== Rbm34 RNA-binding protein 34, Rattus norvegicus [Q5M9F1] ==

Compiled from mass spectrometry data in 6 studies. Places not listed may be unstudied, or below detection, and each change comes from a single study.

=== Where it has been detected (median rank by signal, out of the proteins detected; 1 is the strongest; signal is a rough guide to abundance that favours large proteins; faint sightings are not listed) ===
heart primordium  no. 1300 of 7200 (1 study)
primitive heart tube  no. 2300 of 7100 (1 study)
INS-1 832/13 cells  no. 1800 of 3200 (1 study)
R28 cells  no. 2400 of 4200 (1 study)
glomerulus  no. 4100 of 6200 (1 study)
NR8383 cells  no. 4100 of 6000 (1 study)
INS-1E cells  no. 6200 of 10000 (1 study)

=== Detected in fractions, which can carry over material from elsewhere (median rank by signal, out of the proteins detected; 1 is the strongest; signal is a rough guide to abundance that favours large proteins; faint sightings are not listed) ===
INS-1E cells, nucleus  no. 1900 of 9300 (1 study)

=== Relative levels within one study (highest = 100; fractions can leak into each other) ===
fractions of INS-1E cells: nucleus 100, whole 9, membranes 7

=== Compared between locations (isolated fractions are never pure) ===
Rattus norvegicus INS-1E cells | nucleus vs total lysate | 10-fold higher (n=3)